Protein content of cultured human umbilical vein endothelial cells (1 to 464 of 6037)

Human umbilical vein endothelial cells (HUVECs) are a widely used reference for vascular endothelium, isolated from the vein of the umbilical cord and expanded in culture. Here they were checked for endothelial markers and function, then lysed whole. The lysates were analysed by label-free data-independent acquisition mass spectrometry.

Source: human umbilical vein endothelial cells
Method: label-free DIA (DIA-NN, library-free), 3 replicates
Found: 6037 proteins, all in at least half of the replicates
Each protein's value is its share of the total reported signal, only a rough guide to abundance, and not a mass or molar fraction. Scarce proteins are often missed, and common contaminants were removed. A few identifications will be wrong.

gene name	protein name	amount (%)
VIM	Vimentin	6.2
POTEF/ACTB/ACTG1/…	POTE ankyrin domain family member F	4.9
ACTB/ACTG1	Actin, cytoplasmic 1	2.1
GAPDH	Glyceraldehyde-3-phosphate dehydrogenase	1.6
H4C1	Histone H4	1.5
ANXA2	Annexin A2	1.5
H2AC4/H2AC20/H2AC18/…	Histone H2A type 1-B/E	1.5
TUBA4A/TUBA1C	Tubulin alpha-4A chain	1.4
TUBB4A/TUBB/TUBB4B/…	Tubulin beta-4A chain	0.99
PFN1	Profilin-1	0.91
PPIA	Peptidyl-prolyl cis-trans isomerase A	0.91
TUBB	Tubulin beta chain	0.89
TUBA1C	Tubulin alpha-1C chain	0.78
MYH9	Myosin-9	0.6
HSPB1	Heat shock protein beta-1	0.46
HSPA8	Heat shock cognate 71 kDa protein	0.46
HSPA5	Endoplasmic reticulum chaperone BiP	0.43
ENO1	Alpha-enolase	0.41
TAGLN2	Transgelin-2	0.4
TUBB6	Tubulin beta-6 chain	0.38
EEF1A1	Elongation factor 1-alpha 1	0.38
ANXA1	Annexin A1	0.37
PNP	Purine nucleoside phosphorylase	0.37
HNRNPA1	Heterogeneous nuclear ribonucleoprotein A1	0.35
HNRNPA2B1	Heterogeneous nuclear ribonucleoproteins A2/B1	0.35
PDIA6	Protein disulfide-isomerase A6	0.33
HNRNPC	Heterogeneous nuclear ribonucleoproteins C1/C2	0.32
SNRPE	Small nuclear ribonucleoprotein E	0.31
H2BC12/H2BC12L/H2BC4	Histone H2B type 1-K	0.3
HNRNPK	Heterogeneous nuclear ribonucleoprotein K	0.3
TPI1	Triosephosphate isomerase	0.29
ATP5MF	ATP synthase F(0) complex subunit f, mitochondrial	0.28
HSPD1	60 kDa heat shock protein, mitochondrial	0.28
PDIA3	Protein disulfide-isomerase A3	0.27
PRCP	Lysosomal Pro-X carboxypeptidase	0.25
RPS27A	Ubiquitin-ribosomal protein eS31 fusion protein	0.25
NPM1	Nucleophosmin	0.25
TXNDC5	Thioredoxin domain-containing protein 5	0.25
HSP90AB1	Heat shock protein HSP 90-beta	0.25
RPS9	Small ribosomal subunit protein uS4	0.24
HSP90B1	Endoplasmin	0.24
PKM	Pyruvate kinase PKM	0.24
FLNA	Filamin-A	0.24
ATP5F1B	ATP synthase F(1) complex subunit beta, mitochondrial	0.24
MDH2	Malate dehydrogenase, mitochondrial	0.23
SNRPD3	Small nuclear ribonucleoprotein Sm D3	0.23
PPIB	Peptidyl-prolyl cis-trans isomerase B	0.23
PGAM2/PGAM1	Phosphoglycerate mutase 2	0.23
SERPINH1	Serpin H1	0.23
P4HB	Protein disulfide-isomerase	0.22
CLIC1	Chloride intracellular channel protein 1	0.22
HNRNPD	Heterogeneous nuclear ribonucleoprotein D0	0.22
CFL1	Cofilin-1	0.22
PGK1	Phosphoglycerate kinase 1	0.22
SLC25A6	ADP/ATP translocase 3	0.21
CTSD	Cathepsin D	0.21
MSN	Moesin	0.21
GSTP1	Glutathione S-transferase P	0.21
RPL14	Large ribosomal subunit protein eL14	0.2
ARPC3	Actin-related protein 2/3 complex subunit 3	0.2
ALDOA	Fructose-bisphosphate aldolase A	0.2
EEF2	Elongation factor 2	0.19
SLC25A3	Solute carrier family 25 member 3	0.19
RPS16	Small ribosomal subunit protein uS9	0.19
H2AC21	Histone H2A type 2-B	0.19
RPS4X	Small ribosomal subunit protein eS4, X isoform	0.19
NEFL/NEFM/VIM/…	Neurofilament light polypeptide	0.19
FLNB	Filamin-B	0.18
RPS10	Small ribosomal subunit protein eS10	0.18
LRRC59	Leucine-rich repeat-containing protein 59	0.18
HSPA9	Stress-70 protein, mitochondrial	0.18
RPL7	Large ribosomal subunit protein uL30	0.17
HADHA	Trifunctional enzyme subunit alpha, mitochondrial	0.17
FKBP1A	Peptidyl-prolyl cis-trans isomerase FKBP1A	0.17
VAT1	Synaptic vesicle membrane protein VAT-1 homolog	0.17
PRXL2A	Peroxiredoxin-like 2A	0.17
CALR	Calreticulin	0.17
ATP5F1A	ATP synthase F(1) complex subunit alpha, mitochondrial	0.17
RPL31	Large ribosomal subunit protein eL31	0.16
ANXA5	Annexin A5	0.16
LGALS1	Galectin-1	0.16
RPL23	Large ribosomal subunit protein uL14	0.16
CAVIN1	Caveolae-associated protein 1	0.16
ATP5MG	ATP synthase F(0) complex subunit g, mitochondrial	0.16
ANPEP	Aminopeptidase N	0.16
RACK1	Small ribosomal subunit protein RACK1	0.15
RPL18	Large ribosomal subunit protein eL18	0.15
ITGB1	Integrin beta-1	0.15
RPS18	Small ribosomal subunit protein uS13	0.15
LDHA	L-lactate dehydrogenase A chain	0.15
PHB2	Prohibitin-2	0.15
RALA/RALB	Ras-related protein Ral-A	0.15
HSPE1	10 kDa heat shock protein, mitochondrial	0.15
CAP1	Adenylyl cyclase-associated protein 1	0.14
LMNA	Prelamin-A/C	0.14
VCP	Transitional endoplasmic reticulum ATPase	0.14
CLTCL1/CLTC	Clathrin heavy chain 2	0.14
GSTO1	Glutathione S-transferase omega-1	0.14
TGM2	Protein-glutamine gamma-glutamyltransferase 2	0.14
PRDX2	Peroxiredoxin-2	0.14
GNAI2	Guanine nucleotide-binding protein G(i) subunit alpha-2	0.14
RPS3	Small ribosomal subunit protein uS3	0.14
MCAM	Cell surface glycoprotein MUC18	0.13
VDAC1	Non-selective voltage-gated ion channel VDAC1	0.13
AHNAK	Neuroblast differentiation-associated protein AHNAK	0.13
RPS8	Small ribosomal subunit protein eS8	0.13
ZYX	Zyxin	0.13
PLEC	Plectin	0.13
EEF1G	Elongation factor 1-gamma	0.13
RPL10A	Large ribosomal subunit protein uL1	0.13
RPL4	Large ribosomal subunit protein uL4	0.12
RPS24	Small ribosomal subunit protein eS24	0.12
RAN	GTP-binding nuclear protein Ran	0.12
SYNCRIP	Heterogeneous nuclear ribonucleoprotein Q	0.12
PRDX1	Peroxiredoxin-1	0.12
HNRNPU	Heterogeneous nuclear ribonucleoprotein U	0.12
RPS6	Small ribosomal subunit protein eS6	0.12
GPI	Glucose-6-phosphate isomerase	0.12
NAP1L1	Nucleosome assembly protein 1-like 1	0.12
LDHB	L-lactate dehydrogenase B chain	0.11
PCBP1	Poly(rC)-binding protein 1	0.11
GANAB	Neutral alpha-glucosidase AB	0.11
MVP	Major vault protein	0.11
RPL6	Large ribosomal subunit protein eL6	0.11
RPS23	Small ribosomal subunit protein uS12	0.11
RPLP0	Large ribosomal subunit protein uL10	0.11
RPS28	Small ribosomal subunit protein eS28	0.11
CKAP4	Cytoskeleton-associated protein 4	0.11
DDOST	Dolichyl-diphosphooligosaccharide--protein glycosyltransferase 48 kDa subunit	0.11
HNRNPM	Heterogeneous nuclear ribonucleoprotein M	0.11
RPL12	Large ribosomal subunit protein uL11	0.11
CAPZA1	F-actin-capping protein subunit alpha-1	0.11
SLC25A5	ADP/ATP translocase 2	0.11
SERPINB6	Serpin B6	0.11
TPP1	Tripeptidyl-peptidase 1	0.11
UBA1	Ubiquitin-like modifier-activating enzyme 1	0.11
ICAM2	Intercellular adhesion molecule 2	0.11
TUBA3C/TUBA3D/TUBA3E/…	Tubulin alpha-3C chain	0.11
HSPA1L	Heat shock 70 kDa protein 1-like	0.11
VCL	Vinculin	0.1
ANXA6	Annexin A6	0.1
ACTN1	Alpha-actinin-1	0.1
RPS19	Small ribosomal subunit protein eS19	0.1
RPL24	Large ribosomal subunit protein eL24	0.1
FAU	Ubiquitin-like FUBI-ribosomal protein eS30 fusion protein	0.1
PDIA4	Protein disulfide-isomerase A4	0.1
RAC1	Ras-related C3 botulinum toxin substrate 1	0.1
CDC42	Cell division control protein 42 homolog	0.1
RAP1B/RAP1A	Ras-related protein Rap-1b	0.1
ILF2	Interleukin enhancer-binding factor 2	0.1
MYL12B/MYL12A	Myosin regulatory light chain 12B	0.1
RPL5	Large ribosomal subunit protein uL18	0.1
DDX39A/DDX39B	ATP-dependent RNA helicase DDX39A	0.099
GOT2	Aspartate aminotransferase, mitochondrial	0.099
FN1	Fibronectin	0.099
CORO1C	Coronin-1C	0.098
STIP1	Stress-induced-phosphoprotein 1	0.097
TUFM	Elongation factor Tu, mitochondrial	0.097
ACTR2	Actin-related protein 2	0.097
HLA-A	HLA class I histocompatibility antigen, A alpha chain	0.097
ACTR1A	Alpha-centractin	0.094
CLTC	Clathrin heavy chain 1	0.094
TKT	Transketolase	0.093
CANX	Calnexin	0.093
RAB7A	Ras-related protein Rab-7a	0.093
CCT8	T-complex protein 1 subunit theta	0.092
RPS2	Small ribosomal subunit protein uS5	0.091
FKBP10	Peptidyl-prolyl cis-trans isomerase FKBP10	0.091
RHOC/RHOA	Rho-related GTP-binding protein RhoC	0.091
RPL28	Large ribosomal subunit protein eL28	0.09
HYOU1	Hypoxia up-regulated protein 1	0.09
CD81	CD81 antigen	0.089
HNRNPAB	Heterogeneous nuclear ribonucleoprotein A/B	0.089
TALDO1	Transaldolase	0.089
CS	Citrate synthase, mitochondrial	0.089
ATP5PO	ATP synthase peripheral stalk subunit OSCP, mitochondrial	0.088
SRP14	Signal recognition particle 14 kDa protein	0.088
RPS5	Small ribosomal subunit protein uS7	0.088
PCBP2	Poly(rC)-binding protein 2	0.087
RPSA	Small ribosomal subunit protein uS2	0.087
RPL11	Large ribosomal subunit protein uL5	0.087
PTBP1	Polypyrimidine tract-binding protein 1	0.087
ERP29	Endoplasmic reticulum resident protein 29	0.086
HSP90AA1	Heat shock protein HSP 90-alpha	0.086
ACTN4	Alpha-actinin-4	0.086
TXN	Thioredoxin	0.085
CTSB	Cathepsin B	0.084
VWF	von Willebrand factor	0.084
NCL	Nucleolin	0.084
MGST3	Glutathione S-transferase 3, mitochondrial	0.084
PGAM1	Phosphoglycerate mutase 1	0.083
MATR3	Matrin-3	0.083
PRDX3	Thioredoxin-dependent peroxide reductase, mitochondrial	0.082
CALU	Calumenin	0.082
RPL18A	Large ribosomal subunit protein eL20	0.081
SAMHD1	Deoxynucleoside triphosphate triphosphohydrolase SAMHD1	0.081
RAB1A/RAB1B	Ras-related protein Rab-1A	0.081
PHB1	Prohibitin 1	0.081
CCT3	T-complex protein 1 subunit gamma	0.08
RPL30	Large ribosomal subunit protein eL30	0.08
RPL13	Large ribosomal subunit protein eL13	0.08
CYB5R3	NADH-cytochrome b5 reductase 3	0.08
RPS13	Small ribosomal subunit protein uS15	0.077
CAV1	Caveolin-1	0.077
HNRNPA0	Heterogeneous nuclear ribonucleoprotein A0	0.077
VDAC2	Non-selective voltage-gated ion channel VDAC2	0.077
ARPC4	Actin-related protein 2/3 complex subunit 4	0.077
TLN1	Talin-1	0.076
RPS26	Small ribosomal subunit protein eS26	0.076
RPL9	Large ribosomal subunit protein uL6	0.076
TXNRD1	Thioredoxin reductase 1, cytoplasmic	0.076
HNRNPA3	Heterogeneous nuclear ribonucleoprotein A3	0.075
TUBB3	Tubulin beta-3 chain	0.075
CAVIN2	Caveolae-associated protein 2	0.075
PECAM1	Platelet endothelial cell adhesion molecule	0.074
ILF3	Interleukin enhancer-binding factor 3	0.073
ACTG1	Actin, cytoplasmic 2	0.073
WDR1	WD repeat-containing protein 1	0.073
PEBP1	Phosphatidylethanolamine-binding protein 1	0.073
LCP1/PLS3	Plastin-2	0.073
U2AF2	Splicing factor U2AF 65 kDa subunit	0.073
RPS3A	Small ribosomal subunit protein eS1	0.073
AKAP12	A-kinase anchor protein 12	0.073
ACAT1	Acetyl-CoA acetyltransferase, mitochondrial	0.073
HNRNPDL	Heterogeneous nuclear ribonucleoprotein D-like	0.073
XRCC6	X-ray repair cross-complementing protein 6	0.073
RPN1	Dolichyl-diphosphooligosaccharide--protein glycosyltransferase subunit 1	0.072
TUBA4B	Tubulin-like protein alpha-4B	0.071
XRCC5	X-ray repair cross-complementing protein 5	0.071
HSD17B12	Very-long-chain 3-oxoacyl-CoA reductase	0.071
MDH1	Malate dehydrogenase, cytoplasmic	0.071
GNS	N-acetylglucosamine-6-sulfatase	0.071
NONO	Non-POU domain-containing octamer-binding protein	0.07
RPS7	Small ribosomal subunit protein eS7	0.07
DYNC1H1	Cytoplasmic dynein 1 heavy chain 1	0.07
IQGAP1	Ras GTPase-activating-like protein IQGAP1	0.07
TMED10	Transmembrane emp24 domain-containing protein 10	0.07
PDLIM1	PDZ and LIM domain protein 1	0.07
NANS	N-acetylneuraminate-9-phosphate synthase	0.069
FABP5	Fatty acid-binding protein 5	0.069
RPL27A	Large ribosomal subunit protein uL15	0.069
FSCN1	Fascin	0.069
WARS1	Tryptophan--tRNA ligase, cytoplasmic	0.069
DDX39B	Spliceosome RNA helicase DDX39B	0.068
FLNC	Filamin-C	0.068
NAMPT	Nicotinamide phosphoribosyltransferase	0.068
SSB	Lupus La protein	0.067
TUBB2A/TUBB2B	Tubulin beta-2A chain	0.067
LAMP2	Lysosome-associated membrane glycoprotein 2	0.067
RPL3	Large ribosomal subunit protein uL3	0.067
H1-4/H1-3/H1-2	Histone H1.4	0.066
RAB5C	Ras-related protein Rab-5C	0.066
VDAC3	Non-selective voltage-gated ion channel VDAC3	0.066
HSP90AB2P	Putative heat shock protein HSP 90-beta 2	0.066
RTN4	Reticulon-4	0.066
CCT6A	T-complex protein 1 subunit zeta	0.065
SF1	Splicing factor 1	0.065
COPA	Coatomer subunit alpha	0.065
RAB35	Ras-related protein Rab-35	0.064
RARS1	Arginine--tRNA ligase, cytoplasmic	0.064
BSG	Basigin	0.064
RPL7A	Large ribosomal subunit protein eL8	0.064
RPL37A	Large ribosomal subunit protein eL43	0.064
APRT	Adenine phosphoribosyltransferase	0.063
ATP5F1C	ATP synthase F(1) complex subunit gamma, mitochondrial	0.063
SPARC	SPARC	0.063
COMT	Catechol O-methyltransferase	0.063
RAB11B	Ras-related protein Rab-11B	0.063
HNRNPF	Heterogeneous nuclear ribonucleoprotein F	0.062
AK1	Adenylate kinase isoenzyme 1	0.062
EIF4A1	Eukaryotic initiation factor 4A-I	0.062
SPTAN1	Spectrin alpha chain, non-erythrocytic 1	0.062
ALYREF	THO complex subunit 4	0.062
MGST1	Microsomal glutathione S-transferase 1	0.062
ACLY	ATP-citrate synthase	0.062
PA2G4	Proliferation-associated protein 2G4	0.061
ARF1	ADP-ribosylation factor 1	0.061
TRIM28	Transcription intermediary factor 1-beta	0.061
H1-5	Histone H1.5	0.061
H3-7	Histone H3-7	0.06
PSMC6	26S proteasome regulatory subunit 10B	0.06
C1QBP	Complement component 1 Q subcomponent-binding protein, mitochondrial	0.06
RPL19	Large ribosomal subunit protein eL19	0.06
THBS1	Thrombospondin-1	0.06
PFKP	ATP-dependent 6-phosphofructokinase, platelet type	0.06
ANP32B	Acidic leucine-rich nuclear phosphoprotein 32 family member B	0.06
EIF5A	Eukaryotic translation initiation factor 5A-1	0.06
SERPINE1	Plasminogen activator inhibitor 1	0.06
MAP4	Microtubule-associated protein 4	0.059
MMRN1	Multimerin-1	0.059
SEC22B	Vesicle-trafficking protein SEC22b	0.059
SEC23A	Protein transport protein Sec23A	0.059
HSPA6	Heat shock 70 kDa protein 6	0.059
NUDT21	Cleavage and polyadenylation specificity factor subunit 5	0.059
CYC1	Cytochrome c1, heme protein, mitochondrial	0.059
KHSRP	Far upstream element-binding protein 2	0.059
DHX9	ATP-dependent RNA helicase A	0.058
AP2M1	AP-2 complex subunit mu	0.058
RPS11	Small ribosomal subunit protein uS17	0.058
DPYSL2	Dihydropyrimidinase-related protein 2	0.058
EHD2	EH domain-containing protein 2	0.058
CAND1	Cullin-associated NEDD8-dissociated protein 1	0.058
SURF4	Surfeit locus protein 4	0.058
YWHAZ	14-3-3 protein zeta/delta	0.058
PRDX5	Peroxiredoxin-5, mitochondrial	0.057
ITGA5	Integrin alpha-5	0.057
ENG	Endoglin	0.057
G3BP1	Ras GTPase-activating protein-binding protein 1	0.057
PLS3	Plastin-3	0.057
SFXN3	Sideroflexin-3	0.057
SSBP1	Single-stranded DNA-binding protein, mitochondrial	0.056
CTNNA1	Catenin alpha-1	0.056
EIF3A	Eukaryotic translation initiation factor 3 subunit A	0.056
SFXN1	Sideroflexin-1	0.056
RSU1	Ras suppressor protein 1	0.056
PDLIM7	PDZ and LIM domain protein 7	0.056
CAPN2	Calpain-2 catalytic subunit	0.055
MYO1C	Unconventional myosin-Ic	0.055
HK1	Hexokinase-1	0.055
HNRNPH3	Heterogeneous nuclear ribonucleoprotein H3	0.054
SRSF1	Serine/arginine-rich splicing factor 1	0.054
STAT1	Signal transducer and activator of transcription 1-alpha/beta	0.054
TRA2B	Transformer-2 protein homolog beta	0.054
DAZAP1	DAZ-associated protein 1	0.054
GSN	Gelsolin	0.053
SRSF3	Serine/arginine-rich splicing factor 3	0.053
ATP1B3	Sodium/potassium-transporting ATPase subunit beta-3	0.053
CLIC4	Chloride intracellular channel protein 4	0.053
ESYT1	Extended synaptotagmin-1	0.053
NME2P1/NME2	Putative nucleoside diphosphate kinase	0.053
RPS14	Small ribosomal subunit protein uS11	0.053
TMED2	Transmembrane emp24 domain-containing protein 2	0.053
RPL15	Large ribosomal subunit protein eL15	0.053
TMEM109	Voltage-gated monoatomic cation channel TMEM109	0.052
RPL13A	Large ribosomal subunit protein uL13	0.052
GLUD1	Glutamate dehydrogenase 1, mitochondrial	0.052
CCT4	T-complex protein 1 subunit delta	0.052
DSTN	Destrin	0.052
GLB1	Beta-galactosidase	0.052
RPS17	Small ribosomal subunit protein eS17	0.052
NME1	Nucleoside diphosphate kinase A	0.051
NDUFB10	NADH dehydrogenase [ubiquinone] 1 beta subcomplex subunit 10	0.051
CCT7	T-complex protein 1 subunit eta	0.051
ARHGDIB	Rho GDP-dissociation inhibitor 2	0.051
CTTN	Src substrate cortactin	0.05
MT-CO2	Cytochrome c oxidase subunit 2	0.05
RBMX/RBMXL1	RNA-binding motif protein, X chromosome	0.05
PPP2R1A	Serine/threonine-protein phosphatase 2A 65 kDa regulatory subunit A alpha isoform	0.05
TSPO	Translocator protein	0.05
SUB1	Activated RNA polymerase II transcriptional coactivator p15	0.05
RBM3	RNA-binding protein 3	0.049
CNN2	Calponin-2	0.049
RPS27/RPS27L	Small ribosomal subunit protein eS27	0.049
OCIAD2	OCIA domain-containing protein 2	0.049
ACOT7	Cytosolic acyl coenzyme A thioester hydrolase	0.048
SND1	Staphylococcal nuclease domain-containing protein 1	0.048
ARF4	ADP-ribosylation factor 4	0.048
HNRNPL	Heterogeneous nuclear ribonucleoprotein L	0.048
SOD1	Superoxide dismutase [Cu-Zn]	0.048
RAB2A/RAB2B	Ras-related protein Rab-2A	0.048
GDI2	Rab GDP dissociation inhibitor beta	0.047
PSMD2	26S proteasome non-ATPase regulatory subunit 2	0.047
HM13	Signal peptide peptidase	0.047
PLOD2	Procollagen-lysine,2-oxoglutarate 5-dioxygenase 2	0.047
H2BC20P/H2BC19P	Putative histone H2B type 2-C	0.047
SLC25A4/SLC25A6	ADP/ATP translocase 1	0.047
ETFA	Electron transfer flavoprotein subunit alpha, mitochondrial	0.047
SEPTIN2	Septin-2	0.047
IDH2	Isocitrate dehydrogenase [NADP], mitochondrial	0.047
RNH1	Ribonuclease inhibitor	0.047
GNB2	Guanine nucleotide-binding protein G(I)/G(S)/G(T) subunit beta-2	0.046
NT5E	5'-nucleotidase	0.046
NDUFA13	NADH dehydrogenase [ubiquinone] 1 alpha subcomplex subunit 13	0.046
ECE1	Endothelin-converting enzyme 1	0.046
OGDH	2-oxoglutarate dehydrogenase complex component E1	0.046
RPN2	Dolichyl-diphosphooligosaccharide--protein glycosyltransferase subunit 2	0.046
AKR1B1	Aldo-keto reductase family 1 member B1	0.046
DLD	Dihydrolipoyl dehydrogenase, mitochondrial	0.046
SFPQ	Splicing factor, proline- and glutamine-rich	0.045
CAPZA2	F-actin-capping protein subunit alpha-2	0.045
MX1	Interferon-induced GTP-binding protein Mx1	0.045
CCT5	T-complex protein 1 subunit epsilon	0.045
GBE1	1,4-alpha-glucan-branching enzyme	0.045
H1-0	Histone H1.0	0.045
LASP1	LIM and SH3 domain protein 1	0.045
MARS1	Methionine--tRNA ligase, cytoplasmic	0.045
RPL26/RPL26L1	Large ribosomal subunit protein uL24	0.045
PRDX4	Peroxiredoxin-4	0.045
NACA	Nascent polypeptide-associated complex subunit alpha, muscle-specific form	0.044
PSMD11	26S proteasome non-ATPase regulatory subunit 11	0.044
MOGS	Mannosyl-oligosaccharide glucosidase	0.044
TPM2/TPM4	Tropomyosin beta chain	0.044
TCP1	T-complex protein 1 subunit alpha	0.044
PSMA4	Proteasome subunit alpha type-4	0.044
SEPTIN7	Septin-7	0.044
ERAP1	Endoplasmic reticulum aminopeptidase 1	0.043
APMAP	Adipocyte plasma membrane-associated protein	0.043
UFM1	Ubiquitin-fold modifier 1	0.043
TARDBP	TAR DNA-binding protein 43	0.043
BCAT1	Branched-chain-amino-acid aminotransferase, cytosolic	0.043
HEXB	Beta-hexosaminidase subunit beta	0.043
GPX1	Glutathione peroxidase 1	0.043
PLOD1	Procollagen-lysine,2-oxoglutarate 5-dioxygenase 1	0.043
PROCR	Endothelial protein C receptor	0.043
HNRNPH1	Heterogeneous nuclear ribonucleoprotein H	0.043
KPNB1	Importin subunit beta-1	0.043
ARPC2	Actin-related protein 2/3 complex subunit 2	0.043
UFD1	Ubiquitin recognition factor in ER-associated degradation protein 1	0.043
PSMC3	26S proteasome regulatory subunit 6A	0.042
ACTR3	Actin-related protein 3	0.042
HSPA4	Heat shock 70 kDa protein 4	0.042
RALY	RNA-binding protein Raly	0.042
VARS1	Valine--tRNA ligase	0.042
PSMD1	26S proteasome non-ATPase regulatory subunit 1	0.042
SRSF9	Serine/arginine-rich splicing factor 9	0.042
RPS12	Small ribosomal subunit protein eS12	0.042
PTGES3	Prostaglandin E synthase 3	0.042
PRKAR1A	cAMP-dependent protein kinase type I-alpha regulatory subunit	0.042
NES	Nestin	0.041
IMMT	MICOS complex subunit MIC60	0.041
PPP1CC/PPP1CA/PPP1CB	Serine/threonine-protein phosphatase PP1-gamma catalytic subunit	0.041
STOM	Stomatin	0.041
HSD17B4	Peroxisomal multifunctional enzyme type 2	0.041
RPS15A	Small ribosomal subunit protein uS8	0.041
USP14	Ubiquitin carboxyl-terminal hydrolase 14	0.041
RPL17	Large ribosomal subunit protein uL22	0.041
CNDP2	Cytosolic non-specific dipeptidase	0.041
DDX3X/DDX3Y	ATP-dependent RNA helicase DDX3X	0.041
PRMT1	Protein arginine N-methyltransferase 1	0.041
SRSF2	Serine/arginine-rich splicing factor 2	0.041
RPL23A	Large ribosomal subunit protein uL23	0.041
SSR4	Translocon-associated protein subunit delta	0.041
SLIRP	SRA stem-loop-interacting RNA-binding protein, mitochondrial	0.041
DHX15	ATP-dependent RNA helicase DHX15	0.041
PYGB	Glycogen phosphorylase, brain form	0.04
ERGIC1	Endoplasmic reticulum-Golgi intermediate compartment protein 1	0.04
ANXA3	Annexin A3	0.04
SF3B3	Splicing factor 3B subunit 3	0.04
MTCH2	Mitochondrial carrier homolog 2	0.04
RPL32	Large ribosomal subunit protein eL32	0.04
SSR1	Translocon-associated protein subunit alpha	0.039
RAB10	Ras-related protein Rab-10	0.039
CD9	CD9 antigen	0.039
CTSA	Lysosomal protective protein	0.039
GARS1	Glycine--tRNA ligase	0.039
PSMA2	Proteasome subunit alpha type-2	0.039
P3H3	Prolyl 3-hydroxylase 3	0.039
CCT2	T-complex protein 1 subunit beta	0.039
STX12	Syntaxin-12	0.039
RASIP1	Ras-interacting protein 1	0.038
RO60	RNA-binding protein RO60	0.038
ARL6IP5	PRA1 family protein 3	0.038
ACOT9	Acyl-coenzyme A thioesterase 9, mitochondrial	0.038
PPP2CB/PPP2CA	Serine/threonine-protein phosphatase 2A catalytic subunit beta isoform	0.038
HSPG2	Basement membrane-specific heparan sulfate proteoglycan core protein	0.038
BLMH	Bleomycin hydrolase	0.038
SP100	Nuclear autoantigen Sp-100	0.038
RPL36	Large ribosomal subunit protein eL36	0.038
FERMT2	Fermitin family homolog 2	0.038
PSMA6	Proteasome subunit alpha type-6	0.038
UQCRC2	Cytochrome b-c1 complex subunit 2, mitochondrial	0.038
MYOF	Myoferlin	0.038
ITGAV	Integrin alpha-V	0.037
RUVBL2	RuvB-like 2	0.037

Vimentin is the most abundant protein, with actins, GAPDH, histones, annexin A2 and tubulins close behind. Heat shock protein beta-1, transgelin-2 and annexin A1 also rank highly, a cytoskeleton-rich profile typical of cultured endothelial cells. The replicates are repeat cultures of one HUVEC line, not separate donors.